== Caenorhabditis elegans daf-2(e1370) larvae 24 h into dauer exit compared with dauers [1-360 of 1080] ==

Dauers of the temperature-sensitive daf-2(e1370) strain, formed at 25 °C, were shifted to 15 °C to trigger exit from dauer. Whole worms from 24 h after the shift were compared with dauers. The study proposes that dauers store cholesterol in the gut lumen bound to the secreted proteins SCL-12 and SCL-13, and that its release on exit drives steroid-hormone and mTOR signalling.

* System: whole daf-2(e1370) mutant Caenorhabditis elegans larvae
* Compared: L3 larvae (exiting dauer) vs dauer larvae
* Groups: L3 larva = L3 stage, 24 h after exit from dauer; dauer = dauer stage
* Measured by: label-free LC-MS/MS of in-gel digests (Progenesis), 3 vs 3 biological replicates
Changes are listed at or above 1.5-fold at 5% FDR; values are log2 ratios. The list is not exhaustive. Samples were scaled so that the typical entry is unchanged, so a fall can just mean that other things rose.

Of 2983 proteins tested, 544 were higher and 536 lower in “L3 larva” than in “dauer”.

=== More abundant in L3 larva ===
* asp-2 ASpartyl Protease [Q86NE0] [+10.4]
* CELE_F28B4.3 C-type LECtin [Q19853] [+9.9]
* K12H4.7 Putative serine protease K12H4.7 [P34528] [+8.4]
* acn-1 Inactive angiotensin-converting enzyme-related protein [Q18581] [+8.2]
* gfat-1 Glutamine-Fructose 6-phosphate AminoTransferase homolog [Q95QM8] [+7.8]
* lpr-3 LiPocalin-Related protein [G5EEA2] [+7.8]
* let-716 rRNA biogenesis protein RRP5 [Q18038] [+7.4]
* CELE_Y16B4A.2 Carboxypeptidase [K8ESM2] [+6.9]
* dod-19 Downstream Of DAF-16 (Regulated by DAF-16) [O61874] [+6.9]
* asp-3 Aspartic protease 3 [P55956] [+6.8]
* CELE_F53B1.4 dTDP-D-glucose 4,6-dehydratase [Q20697] [+6.4]
* ima-2 Importin subunit alpha-2 [P91276] [+6.4]
* noah-1 NOmpA Homolog (Drosophila nompA: no mechanoreceptor potential A) [H2KZ73] [+6.4]
* CELE_F49E2.5 Nucleolar protein 16 [Q565D1] [+6.3]
* bcat-1 Branched-chain-amino-acid aminotransferase, cytosolic [P54688] [+6.3]
* cth-2 Putative cystathionine gamma-lyase 2 [P55216] [+6.0]
* CELE_H42K12.3 Apple domain-containing protein [O17347] [+5.9]
* pmt-1 Phosphoethanolamine N-methyltransferase 1 [Q23552] [+5.9]
* asp-6 Aspartic protease 6 [O01530] [+5.7]
* CELE_K09H11.1 Acyl-CoA dehydrogenase family member 11 [O01590] [+5.7]
* eif-2A Eukaryotic translation initiation factor 2A [Q19052] [+5.6]
* noah-2 NOmpA Homolog (Drosophila nompA: no mechanoreceptor potential A) [Q9XUE5] [+5.5]
* mlt-8 Uncharacterized protein [O02106] [+5.4]
* clec-63 C-type LECtin [O45444] [+5.4]
* asp-5 ASpartyl Protease [O01532] [+5.3]
* CELE_T04A8.6 RRM domain-containing protein [Q22135] [+5.3]
* asp-1 Aspartic protease 1 [G5EEI4] [+5.2]
* nst-1 Guanine nucleotide-binding protein-like 3 homolog [Q21086] [+5.2]
* sym-1 SYM-1 protein [G5EFP4] [+5.2]
* CELE_F49D11.10 WD_REPEATS_REGION domain-containing protein [A7DT40] [+5.2]
* CELE_F15E6.6 Xanthine dehydrogenase [O61198] [+5.1]
* CELE_F55F10.1 Midasin [L8E6W9] [+5.1]
* sams-1 Probable S-adenosylmethionine synthase 1 [O17680] [+5.0]
* alkb-8 ALKylated DNA repair protein AlkB homolog [Q9U3P9] [+5.0]
* ngp-1 Nuclear/nucleolar GTP-binding Protein family [Q9U365] [+4.9]
* spp-5 SaPosin-like Protein family [Q86FL8] [+4.9]
* CELE_Y23H5B.5 U3 small nucleolar RNA-associated protein 15 homolog [Q9N477] [+4.8]
* CELE_T21H3.1 Fungal lipase-type domain-containing protein [H2KZV5] [+4.8]
* cpr-4 Cathepsin B-like cysteine proteinase 4 [P43508] [+4.8]
* CELE_F57F5.1 Peptidase C1A papain C-terminal domain-containing protein [Q20950] [+4.8]
* ctsa-1.2 Serine carboxypeptidase ctsa-1.2 [P52715] [+4.6]
* nep-17 NEPrilysin metallopeptidase family [O45569] [+4.5]
* CELE_F13H8.2 Small-subunit processome Utp12 domain-containing protein [Q19433] [+4.5]
* pod-2 Acetyl-CoA carboxylase [Q9GZI3] [+4.4]
* nog-1 Nucleolar GTP-binding protein 1 [O44411] [+4.4]
* F56F10.1 Putative serine protease F56F10.1 [P90893] [+4.4]
* CELE_F17A9.4 NADH:flavin oxidoreductase/NADH oxidase N-terminal domain-containing protein [O16214] [+4.4]
* CELE_Y46E12BL.2 Ribosomal RNA-processing protein 12-like conserved domain-containing protein [Q965N8] [+4.3]
* rnr-1 Ribonucleoside-diphosphate reductase large subunit [Q03604] [+4.3]
* ddx-17 DEAD boX helicase homolog [Q9XUW5] [+4.3]
* CELE_F17B5.1 protein-disulfide reductase [O45373] [+4.2]
* C45B2.2 Neuropeptide-Like Protein [Q95YC7] [+4.2]
* sql-1 Suppressor of gpa-3QL dye-filling defect [D0Z5P0] [+4.2]
* gcsh-1 Glycine Cleavage System H protein [O62122] [+4.1]
* CELE_Y53C12B.1 U3 small nucleolar RNA-associated protein 13 C-terminal domain-containing protein [O18215] [+4.1]
* dhp-1 Dihydropyrimidinase 1 [Q21773] [+4.1]
* byn-1 Uncharacterized protein byn-1 [Q20932] [+4.0]
* lec-10 Galectin [G5EBV4] [+4.0]
* ddx-27 DEAD boX helicase homolog [Q95XM9] [+4.0]
* CELE_M02H5.8 30S ribosomal protein S15 [A0A0K3AVS5] [+4.0]
* C30G12.2 DeHydrogenases, Short chain [Q09486] [+3.9]
* CELE_F46G10.1 BTB domain-containing protein [Q20476] [+3.9]
* nsun-1 26S rRNA (cytosine-C(5))-methyltransferase nsun-1 [Q9TYV5] [+3.8]
* F55F8.3 Periodic tryptophan protein 2 homolog [P91341] [+3.8]
* mboa-3 Lysophospholipid acyltransferase [G5EC53] [+3.7]
* mrps-5 Small ribosomal subunit protein uS5m [Q93425] [+3.7]
* col-166 COLlagen [Q86FL7] [+3.6]
* CELE_Y62E10A.13 Phosphoserine phosphatase [A0A061ACH4] [+3.6]
* F52C9.3 Uncharacterized protein F52C9.3 [Q10123] [+3.6]
* nmy-2 Non-muscle MYosin [G5EBY3] [+3.6]
* col-117 COLlagen [G5EDG6] [+3.6]
* sptl-1 Serine palmitoyltransferase 1 [P91079] [+3.6]
* glf-1 GaLactoFuranose synthesis (UGM, UDP-galactopyranose mutase) [G5ECS4] [+3.6]
* col-93 COLlagen [Q9U348] [+3.6]
* rpl-35A Large ribosomal subunit protein eL33 [P49180] [+3.5]
* far-2 Fatty-acid and retinol-binding protein 2 [P34383] [+3.5]
* pgam-5 Serine/threonine-protein phosphatase Pgam5, mitochondrial [Q09422] [+3.5]
* mct-3 MonoCarboxylate Transporter family [Q93896] [+3.5]
* metr-1 Probable methionine synthase [Q09582] [+3.5]
* CELE_R166.2 Cleft lip and palate transmembrane protein 1 homolog [Q22003] [+3.5]
* elo-5 Long chain fatty acid elongase 5 [Q20300] [+3.4]
* pho-1 Intestinal acid phosphatase [Q19076] [+3.4]
* C26C6.9 GOLD domain-containing protein [Q7YX71] [+3.4]
* C53H9.2 Uncharacterized protein [W6RY49] [+3.4]
* rpl-36A Large ribosomal subunit protein eL42 [P48166] [+3.4]
* C16A3.4 C2H2-type domain-containing protein [Q18037] [+3.4]
* mrp-5 Multidrug resistance-associated protein 5 [G5EE72] [+3.4]
* mcm-5 DNA replication licensing factor mcm-5 [Q21902] [+3.4]
* utp-20 UTP small subunit (SSU) processome component homolog [Q19545] [+3.4]
* CELE_F17A9.5 NADH:flavin oxidoreductase/NADH oxidase N-terminal domain-containing protein [O16215] [+3.3]

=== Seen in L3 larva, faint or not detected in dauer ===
* fat-2 Delta(12) fatty acid desaturase fat-2 [G5EGA5] [3/3 replicates]
* cpr-5 Cathepsin B-like cysteine proteinase 5 [P43509] [3/3 replicates]
* acox-1.2 Acyl-coenzyme A oxidase acox-1.2 [O62137] [3/3 replicates]
* nep-22 NEPrilysin metallopeptidase family [Q22763] [3/3 replicates]
* CELE_ZK1025.3 Methyltransferase FkbM domain-containing protein [Q9XXL6] [3/3 replicates]
* C05C8.7 mannose-6-phosphate isomerase [O16315] [3/3 replicates]
* CELE_R193.2 VWFA domain-containing protein [Q9N5F6] [3/3 replicates]
* acdh-1 Acyl CoA DeHydrogenase [H2KZG6] [3/3 replicates]
* CELE_F08F3.4 L-threonine 3-dehydrogenase, mitochondrial [Q22945] [3/3 replicates]
* fat-6 Delta(9)-fatty-acid desaturase fat-6 [G5EGN2] [3/3 replicates]
* asp-14 ASpartyl Protease [Q94271] [3/3 replicates]
* dpy-5 Cuticle collagen dpy-5 [P91285] [3/3 replicates]
* col-90 Putative cuticle collagen 90 [P34340] [3/3 replicates]
* cpr-1 Gut-specific cysteine proteinase [P25807] [3/3 replicates]
* pept-1 Peptide transporter family 1 [Q21219] [3/3 replicates]
* C11H1.9 CRAL-TRIO domain-containing protein [Q5WRP2] [3/3 replicates]
* fat-1 Omega-3 fatty acid desaturase fat-1 [Q9NEQ0] [3/3 replicates]
* lpr-4 LiPocalin-Related protein [Q23164] [3/3 replicates]
* CELE_F28H7.3 Fungal lipase-type domain-containing protein [Q19891] [3/3 replicates]
* CELE_K10D3.4 BPTI/Kunitz inhibitor domain-containing protein [Q21418] [3/3 replicates]
* col-160 COLlagen [Q20921] [3/3 replicates]
* elo-2 Long chain fatty acid elongase 2 [Q9XVQ9] [3/3 replicates]
* hrg-7 Aspartic protease 10 [Q18020] [3/3 replicates]
* col-41 COLlagen [Q22369] [3/3 replicates]
* spp-14 SaPosin-like Protein family [Q2XN18] [3/3 replicates]
* pmp-5 Peroxisomal Membrane Protein related [H2L034] [3/3 replicates]
* CELE_R10H10.3 CUB domain-containing protein [Q21916] [3/3 replicates]
* tni-1 Troponin I 1 [Q20334] [3/3 replicates]
* dpy-13 Cuticle collagen dpy-13 [P17657] [3/3 replicates]
* col-73 COLlagen [P91250] [3/3 replicates]
* lpr-5 LiPocalin-Related protein [Q23163] [3/3 replicates]
* tag-297 ShKT domain-containing protein [G5EFR0] [3/3 replicates]
* pmp-1 Peroxisomal Membrane Protein related [Q18597] [3/3 replicates]
* Y54E10A.10 Ribosome production factor 2 homolog [Q9N3F0] [3/3 replicates]
* CELE_ZK6.11 CUB_2 domain-containing protein [H2L0Q1] [3/3 replicates]
* mct-6 MonoCarboxylate Transporter family [O17328] [3/3 replicates]
* clec-50 C-type LECtin [Q9XUL7] [3/3 replicates]
* lys-4 LYSozyme [Q20964] [3/3 replicates]
* Y48B6A.1 Ribosome biogenesis protein BOP1 homolog [Q9U2A9] [3/3 replicates]
* vbh-1 Vasa-and Belle-like Helicase [Q9N3F4] [3/3 replicates]
* C09F9.2 EGF-like domain-containing protein [O62055] [3/3 replicates]
* lpr-6 LiPocalin-Related protein [B6VQ73] [3/3 replicates]
* rrsr-1 Ribosome biogenesis regulatory protein homolog [Q9XVT0] [3/3 replicates]
* col-125 COLlagen [Q18302] [3/3 replicates]
* C12D12.1 IgGFc_binding domain-containing protein [H2KYQ2] [3/3 replicates]
* CELE_F54E2.1 CUB_2 domain-containing protein [Q9TXK1] [3/3 replicates]
* CELE_T03G6.1 DUF7596 domain-containing protein [Q22128] [3/3 replicates]
* CELE_Y49E10.18 Fungal lipase-type domain-containing protein [Q9XTU3] [3/3 replicates]
* CELE_F33D4.6 AECM cysteine-cradle domain-containing protein [W6RRY4] [3/3 replicates]
* chtb-1 Chitin binding domain (ChtBD2) containing chtb-1 [P34504] [3/3 replicates]
* sptl-3 Serine palmitoyltransferase 3 [Q9XVI6] [3/3 replicates]
* timm-23 Translocase, Inner Mitochondrial Membrane [Q9XVQ2] [3/3 replicates]
* asp-8 ASpartyl Protease [O16338] [3/3 replicates]
* tin-9.2 Mitochondrial import inner membrane translocase subunit Tim10B [Q9Y0V2] [3/3 replicates]
* B0035.13 Fungal lipase-type domain-containing protein [Q17437] [3/3 replicates]
* elo-3 Putative fatty acid elongase 3 [P49191] [3/3 replicates]
* CELE_F55F8.2 Uncharacterized protein [Q86NC8] [3/3 replicates]
* CELE_W09C5.1 Ribosome biogenesis protein NSA2 homolog [G5EFH0] [3/3 replicates]
* CELE_K12C11.1 Xaa-Pro dipeptidase [O44995] [3/3 replicates]
* CELE_F59F4.1 Acyl-coenzyme A oxidase [Q93839] [3/3 replicates]
* C16A3.6 Protein MAK16 homolog [Q18035] [3/3 replicates]
* fat-4 Delta(5) fatty acid desaturase fat-4 [G5EG11] [3/3 replicates]
* wrt-2 WaRThog (Hedgehog-like family) [Q20677] [3/3 replicates]
* C44B7.11 Putative endoplasmic reticulum metallopeptidase 1-B [Q18600] [3/3 replicates]
* clec-83 C-type LECtin [Q9N3B9] [3/3 replicates]
* CELE_T28D6.7 START domain-containing protein 10 [O18155] [3/3 replicates]
* CELE_F56D3.1 Apple domain-containing protein [Q20877] [3/3 replicates]
* sptl-2 Serine palmitoyltransferase 2 [Q20375] [3/3 replicates]
* clec-51 C-type LECtin [Q17450] [3/3 replicates]
* ugt-12 UDP-GlucuronosylTransferase [O01614] [3/3 replicates]
* K12H4.3 Ribosome biogenesis protein BRX1 homolog [P34524] [3/3 replicates]
* odc-1 Ornithine decarboxylase [P41931] [3/3 replicates]
* clec-66 C-type LECtin [O45445] [3/3 replicates]
* mrpl-19 Large ribosomal subunit protein bL19m [Q95Y83] [3/3 replicates]
* abu-13 Activated in Blocked Unfolded protein response [Q20936] [3/3 replicates]
* CELE_T27A10.6 Uncharacterized protein [Q22822] [3/3 replicates]
* CELE_ZK418.2 BTB domain-containing protein [H2KY82] [3/3 replicates]
* CELE_K08B12.1 Fungal lipase-type domain-containing protein [O01584] [3/3 replicates]
* CELE_F13D11.4 NAD-dependent epimerase/dehydratase domain-containing protein [Q19391] [3/3 replicates]
* CELE_M60.2 EndoU domain-containing protein [Q9GYM9] [3/3 replicates]
* cdh-7 CaDHerin family [O62328] [3/3 replicates]
* CELE_Y54G2A.45 Fungal lipase-type domain-containing protein [Q4R165] [3/3 replicates]
* Y39B6A.33 Ribosome biogenesis protein NOP53 [Q9NEU5] [3/3 replicates]
* inx-16 Innexin-16 [O61787] [3/3 replicates]
* hum-4 Heavy chain, Unconventional Myosin [D3YT13] [3/3 replicates]
* CELE_ZK1025.2 Uncharacterized protein [G5EBZ9] [3/3 replicates]
* CELE_F15B9.8 Beta/gamma crystallin 'Greek key' domain-containing protein [Q9XVU5] [3/3 replicates]
* C05D2.8 DUF3598 domain-containing protein [O45136] [3/3 replicates]
* pho-11 Putative acid phosphatase 11 [Q09451] [3/3 replicates]
* grd-14 GRounDhog (Hedgehog-like family) [O02153] [3/3 replicates]

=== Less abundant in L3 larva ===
* CELE_W02H5.8 Triokinase/FMN cyclase [Q9N5C4] [-6.8]
* aman-1 Alpha-mannosidase [Q20829] [-6.5]
* gst-41 Glutathione S-Transferase [Q966G8] [-6.4]
* CELE_T21D12.12 BPTI/Kunitz inhibitor domain-containing protein [O16784] [-6.3]
* gstk-2 Glutathione s-transferase kappa 2 [Q18973] [-6.3]
* CELE_E04F6.9 Periplasmic protein [Q19064] [-6.1]
* spp-11 Saposin-like protein 11 [Q10018] [-5.9]
* sod-3 Superoxide dismutase [Mn] 2, mitochondrial [P41977] [-5.8]
* unc-16 JNK-interacting protein [P34609] [-5.8]
* far-3 Fatty Acid/Retinol binding protein [Q19478] [-5.7]
* dhs-19 DeHydrogenases, Short chain [Q22392] [-5.5]
* CELE_T28H10.3 legumain [G5EBF4] [-5.3]
* C50D2.7 Probable ADP-dependent glucokinase [Q86S40] [-5.3]
* msa-1 Microfilaria Surface-Associated protein [P91844] [-5.2]
* gei-8 Nuclear receptor corepressor 1 [P34333] [-5.1]
* nnt-1 Nicotinamide Nucleotide Transhydrogenase [Q18031] [-5.1]
* CELE_Y43F8B.1 Prion-like-(Q/N-rich)-domain-bearing protein [B7FAR9] [-5.0]
* CELE_T10B11.6 Transmembrane protein 53 [Q9TZH8] [-5.0]
* srap-1 Serine Rich Adhesion Protein-like [G5ECB4] [-5.0]
* ttr-25 TransThyretin-Related family domain [Q9XXQ6] [-5.0]
* clp-4 Calpain clp-4 [Q8IAA9] [-4.9]
* C05C8.1 ATP synthase subunit s, mitochondrial [A6PVA5] [-4.9]
* ttr-5 Transthyretin-like protein 5 [Q03575] [-4.8]
* ethe-1 ETHE1 (Human ETHylmalonic Encephalopathy) homolog [O17636] [-4.8]
* K02F3.2 Probable calcium-binding mitochondrial carrier K02F3.2 [Q21153] [-4.6]
* ketn-1 Kettin homolog [V6CLP5] [-4.4]
* tag-196 Cathepsin F [O16454] [-4.4]
* CELE_W05H9.1 Lysosome-Related Organelle protein [Q23179] [-4.4]
* F13B12.4 Putative pyridoxal-phosphate dependent protein F13B12.4 [Q19374] [-4.3]
* CELE_R04B5.6 Sorbitol dehydrogenase [Q21703] [-4.3]
* R166.3 Uncharacterized protein R166.3 [Q22004] [-4.3]
* C55A6.3 DeHydrogenases, Short chain [P90778] [-4.2]
* ttr-6 TransThyretin-Related family domain [O17345] [-4.1]
* grd-3 GRounDhog (Hedgehog-like family) [Q9TYW7] [-4.1]
* ccg-1 Conserved Cysteine/Glycine domain protein [Q9NA39] [-4.1]
* snf-3 Sodium- and chloride-dependent betaine transporter [G5EBN9] [-3.9]
* CELE_F56A11.5 MOSC domain-containing protein [U4PC34] [-3.9]
* tps-1 Alpha,alpha-trehalose-phosphate synthase [UDP-forming] 1 [Q7YZT6] [-3.9]
* CELE_Y37A1B.5 Methanethiol oxidase [Q9XXF9] [-3.9]
* CELE_F20D6.11 Rieske domain-containing protein [Q19655] [-3.8]
* zmp-4 Zinc MetalloProtease [Q23227] [-3.8]
* unc-104 Kinesin-like protein unc-104 [P23678] [-3.7]
* let-805 Myotactin form B [Q9UB28] [-3.7]
* C08E8.4 NADAR domain-containing protein [G5EFJ3] [-3.7]
* sdz-8 SKN-1 Dependent Zygotic transcript [P90780] [-3.7]
* CELE_Y39A3CL.4 TLDc domain-containing protein [H2L0P9] [-3.6]
* best-14 Bestrophin homolog 14 [Q19978] [-3.6]
* tag-18 Uncharacterized protein [Q22508] [-3.6]
* grd-10 GRounDhog (Hedgehog-like family) [O44471] [-3.6]
* acin-1 ACINus (Mammalian Apoptotic Chromatin condensation Inducer in the Nucleus) homolog [P91156] [-3.5]
* CELE_T20B3.1 Choline/carnitine acyltransferase domain-containing protein [Q9XUN8] [-3.5]
* CELE_Y53H1B.2 Slit-like 3 protein [G5EDV7] [-3.5]
* rbc-2 RaBConnectin related [Q9BL05] [-3.5]
* hsr-9 Protein hsr-9 [Q7JKP6] [-3.5]
* CELE_T23B3.2 Plasma membrane proteolipid 3 [P91491] [-3.4]
* unc-52 Uncharacterized protein [G5EEI5] [-3.4]
* dhs-14 DeHydrogenases, Short chain [Q9N5G3] [-3.4]
* tax-6 Serine/threonine-protein phosphatase 2B catalytic subunit [Q0G819] [-3.4]
* srp-6 Serine or cysteine protease inhibitor [G5EFH4] [-3.4]
* C55A6.6 DeHydrogenases, Short chain [O17721] [-3.4]
* gsnl-1 Gelsolin-like protein 1 [Q21253] [-3.4]
* lect-2 Leukocyte cell-derived chemotaxin-2 homolog [Q21241] [-3.4]
* ZC412.3 Uncharacterized protein ZC412.3 [Q23307] [-3.3]
* lgg-1 Protein lgg-1 [Q09490] [-3.3]
* CELE_K02F3.9 DUF148 domain-containing protein [Q21151] [-3.3]
* CELE_F45D11.14 AAA domain-containing protein [Q9N5T2] [-3.3]
* far-7 Fatty Acid/Retinol binding protein [Q9TZ51] [-3.3]
* unc-73 DH domain-containing protein [H2KYM2] [-3.3]
* szy-2 Suppressor of ZYg-1 [Q9N537] [-3.3]
* glb-1 Globin-like protein [P30627] [-3.3]
* alh-5 Aldehyde dehydrogenase [O44555] [-3.3]
* 5N226 Putative low density lipoprotein receptor associated protein (37.4 kD) [G5EF26] [-3.2]
* ttr-44 TransThyretin-Related family domain [E3W741] [-3.2]
* skr-4 SKp1 Related (Ubiquitin ligase complex component) [Q9U1Y9] [-3.2]
* CELE_ZC443.1 NADP-dependent oxidoreductase domain-containing protein [Q23320] [-3.2]
* CELE_F26E4.6 Cytochrome c oxidase polypeptide VIIc [O18687] [-3.2]
* cor-1 Coronin-like protein cor-1 [Q21624] [-3.2]
* unc-87 Protein unc-87 [P37806] [-3.1]
* klo-1 KLOtho (Mammalian aging-associated protein) homolog [Q18758] [-3.1]
* CELE_F55H12.4 DB domain-containing protein [P90889] [-3.1]
* unc-68 Ryanodine receptor [B7WN66] [-3.1]
* stdh-1 Putative steroid dehydrogenase 1 [Q17703] [-3.1]
* hsp-25 Heat Shock Protein [Q86GU1] [-3.1]
* CELE_E04F6.8 Cuticle protein [Q19063] [-3.1]
* cpn-1 CPN-1 [G5EFB5] [-3.1]
* ubh-1 Ubiquitin carboxyl-terminal hydrolase [Q9UAV3] [-3.1]
* zyx-1 Zyxin [Q9U3F4] [-3.0]
* R107.2 ATP-dependent (S)-NAD(P)H-hydrate dehydratase [P32740] [-3.0]
* cpi-2 Cystatin cpi-2 [G5ECM9] [-3.0]
* Y73F4A.1 DOMON domain-containing protein Y73F4A.1 [Q9XWC2] [-3.0]

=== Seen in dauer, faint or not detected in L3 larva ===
* scl-13 SCP-Like extracellular protein [Q9N5N4] [3/3 replicates]
* scl-12 SCP-Like extracellular protein [Q9N5N3] [3/3 replicates]
* C04F12.1 Piwi domain-containing protein [Q9XVF1] [3/3 replicates]
* dur-1 Dauer Up-Regulated [H9G2T6] [3/3 replicates]
* grl-23 GRound-Like (Grd related) [H2L2E5] [3/3 replicates]
* gpx-5 Glutathione peroxidase [Q93204] [3/3 replicates]
* ftn-1 Ferritin [O16453] [3/3 replicates]
* CELE_Y54G2A.57 CUB_2 domain-containing protein [D0G915] [3/3 replicates]
* lips-15 LIPaSe related [Q9NAK4] [3/3 replicates]
* CELE_T22B7.3 Amidinotransferase [Q23042] [3/3 replicates]
* grd-4 GRounDhog (Hedgehog-like family) [O02154] [3/3 replicates]
* hil-1 Histone H1.X [Q18336] [3/3 replicates]
* djr-1.2 Glutathione-independent glyoxalase DJR-1.2 [O16228] [3/3 replicates]
* asp-9 ASpartyl Protease [O45072] [3/3 replicates]
* nas-10 Zinc metalloproteinase nas-10 [Q21388] [3/3 replicates]
* hsp-12.6 Heat Shock Protein [G5EE36] [3/3 replicates]
* CELE_R05A10.1 Uncharacterized protein [H2L2I9] [3/3 replicates]
* ttr-19 TransThyretin-Related family domain [Q17937] [3/3 replicates]
* grl-20 GRound-Like (Grd related) [O61832] [3/3 replicates]
* ctl-3 Catalase [Q8MYL7] [3/3 replicates]
* acs-21 Fatty Acid CoA Synthetase family [O16481] [3/3 replicates]
* C18H7.1 VWFA domain-containing protein [U4PB74] [3/3 replicates]
* sod-5 Superoxide dismutase [Q27538] [3/3 replicates]
* CELE_T13F3.6 T20D4.11-like domain-containing protein [O18089] [3/3 replicates]
* cyp-34a2 CYtochrome P450 family [O62377] [3/3 replicates]
* CELE_Y45G12B.3 L-2-hydroxyglutarate dehydrogenase, mitochondrial [A0A0M7RE22] [3/3 replicates]
* C16E9.1 VWFA domain-containing protein [Q18048] [3/3 replicates]
* ifa-4 Intermediate filament protein ifa-4 [P90900] [3/3 replicates]
* ilys-3 Invertebrate-type lysozyme 3 [O76357] [3/3 replicates]
* CELE_Y6E2A.4 SUN domain-containing protein [O45969] [3/3 replicates]
* C27B7.9 INSulin related [Q7YTR9] [3/3 replicates]
* tyr-3 Putative tyrosinase-like protein tyr-3 [Q19673] [3/3 replicates]
* CELE_T26C12.2 DUF2085 domain-containing protein [O61857] [3/3 replicates]
* grd-13 GRounDhog (Hedgehog-like family) [Q7Z2A9] [3/3 replicates]
* CELE_R03H10.1 F-box associated domain-containing protein [Q9GYL7] [3/3 replicates]
* spp-20 SaPosin-like Protein family [Q94255] [3/3 replicates]
* CELE_R13H4.2 Uncharacterized protein [K8ESK7] [3/3 replicates]
* tbb-6 TuBulin, Beta [G5EF01] [3/3 replicates]
* C17H12.4 Carboxylesterase type B domain-containing protein [O45083] [3/3 replicates]
* CELE_F01D4.8 Tryptophan synthase beta chain-like PALP domain-containing protein [G5EF21] [3/3 replicates]
* pgal-1 Probable peptidyl-alpha-hydroxyglycine alpha-amidating lyase pgal-1 [P91268] [3/3 replicates]
* CELE_W02D7.5 aralkylamine N-acetyltransferase [O17526] [3/3 replicates]
* CELE_M01H9.3 Expressed conserved protein [Q95ZL3] [3/3 replicates]
* CELE_F09F7.6 Ferritin [Q19276] [3/3 replicates]
* hsp-12.3 Heat Shock Protein [Q20164] [3/3 replicates]
* cyp-34a9 CYtochrome P450 family [H2KY68] [3/3 replicates]
* gst-3 Glutathione S-transferase 3 [O16116] [3/3 replicates]
* CELE_ZK355.8 Lipoprotein [B4DCT1] [3/3 replicates]
* mtre-1 Uncharacterized protein mtre-1 [Q09347] [3/3 replicates]
* spg-20 SPG (Spastic paraplegia) [O44735] [3/3 replicates]
* CELE_R05D8.7 DeHydrogenases, Short chain [Q9N5G4] [3/3 replicates]
* CELE_VM106R.1 BTB domain-containing protein [A0PD34] [3/3 replicates]
* CELE_K11G9.1 Carboxylic ester hydrolase [Q23010] [3/3 replicates]
* cpna-1 Copine family protein 1 [H2KYS8] [3/3 replicates]
* B0507.10 Protein containing ALS2cr12 (ALS2CR12) signature [Q95Q93] [3/3 replicates]
* CELE_F35F10.6 DUF2470 domain-containing protein [Q9GYU1] [3/3 replicates]
* CELE_Y26E6A.3 Methyltransferase-like 26 [Q7YWR7] [3/3 replicates]
* hint-3 HIstidiNe Triad nucleotide-binding protein [D3KFR7] [3/3 replicates]
* C07G3.10 Fatty-acid and retinol-binding protein 1 [Q965N0] [3/3 replicates]
* cut-1 Cuticlin-1 [Q03755] [3/3 replicates]
* ttr-3 Transthyretin-like protein 3 [P34499] [3/3 replicates]
* CELE_Y59A8B.8 Gamma-soluble NSF attachment protein [Q9NEQ8] [3/3 replicates]
* CELE_Y60C6A.1 CX domain-containing protein [Q9UAZ5] [3/3 replicates]
* CELE_Y60C6A.2 Venom protein [E3CTH1] [3/3 replicates]
* hsp-16.48 Heat shock protein Hsp-16.48/Hsp-16.49 [P02513] [3/3 replicates]
* har-1 Hemiasterlin resistant protein 1 [Q09254] [3/3 replicates]
* CELE_F55B12.10 Thymosin beta-4 [A9QY28] [3/3 replicates]
* Y73F4A.2 DOMON domain-containing protein Y73F4A.2 [Q9XWC3] [3/3 replicates]
* hsp-16.2 Heat Shock Protein [V6CLQ2] [3/3 replicates]
* B0416.7 Uncharacterized protein B0416.7 [Q11074] [3/3 replicates]
* fkb-7 FK506-Binding protein family [O61826] [3/3 replicates]
* sbt-1 Seven B Two (Mammalian 7BT prohormone convertase chaperone) homolog [Q9XTY3] [3/3 replicates]
* ugt-41 UDP-GlucuronosylTransferase [O16922] [3/3 replicates]
* pcm-1 Protein-L-isoaspartate O-methyltransferase [G8JY24] [3/3 replicates]
* B0284.1 Protein containing ALS2cr12 (ALS2CR12) signature [Q17466] [3/3 replicates]
* comt-4 Catechol-O-MethylTransferase family [Q965W4] [3/3 replicates]
* fmo-3 Dimethylaniline monooxygenase [G5ECJ8] [3/3 replicates]
* aakb-2 AMP-Activated Kinase Beta subunit [Q9NAH7] [3/3 replicates]
* skr-5 SKp1 Related (Ubiquitin ligase complex component) [Q9XU27] [3/3 replicates]
* CELE_Y106G6H.5 DAO domain-containing protein [Q9U300] [3/3 replicates]
* C35A5.11 DUF281 domain-containing protein [Q5FC61] [3/3 replicates]
* C05D9.9 TransThyretin-Related family domain [H2KYG6] [3/3 replicates]
* nhr-246 Nuclear Hormone Receptor family [H9G309] [3/3 replicates]
* cdr-3 CaDmium Responsive [Q18832] [3/3 replicates]
* C06A12.3 GSKIP domain-containing protein [Q9XU41] [3/3 replicates]
* CELE_ZK829.1 DeHydrogenases, Short chain [G5ECU4] [3/3 replicates]
* gst-34 Glutathione S-Transferase [Q86S58] [3/3 replicates]
* CELE_F21C10.10 3-hydroxyacyl-CoA dehydrogenase NAD binding domain-containing protein [Q19660] [3/3 replicates]
* erp-1 Endophilin-Related Protein [L8E817] [3/3 replicates]
* CELE_F40G12.5 T20D4.11-like domain-containing protein [Q20246] [3/3 replicates]

SCL-12, SCL-13 and the dauer marker DUR-1 were not detected in recovering worms, and the DAF-16 target SOD-3 falls sharply, as expected when insulin signalling resumes. Rising proteins include intestinal aspartyl proteases, cuticle and molting proteins (NOAH-1, NOAH-2, MLT-8, SYM-1, DPY-5), fatty acid desaturases and nucleolar ribosome-biogenesis factors, which fits renewed feeding, growth and molting. Temperature differs between the two groups as part of the design.